# Pleurotus ostreatus PLEOSDRAFT_1094077 (Ebp2-domain-containing protein)

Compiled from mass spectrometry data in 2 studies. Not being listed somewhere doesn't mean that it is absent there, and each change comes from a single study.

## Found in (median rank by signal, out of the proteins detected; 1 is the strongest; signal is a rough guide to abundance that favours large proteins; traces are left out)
  cultured cells  #2000 of 3500 (2 studies, 1900 to 2100)

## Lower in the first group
  Pleurotus ostreatus mycelium grown in submerged culture; 70% glucose/30% xylose vs glucose only as carbon source: 1.5-fold (n=2)
  Pleurotus ostreatus mycelium grown in submerged culture; 30% glucose/70% xylose vs glucose only as carbon source: 1.6-fold (n=2)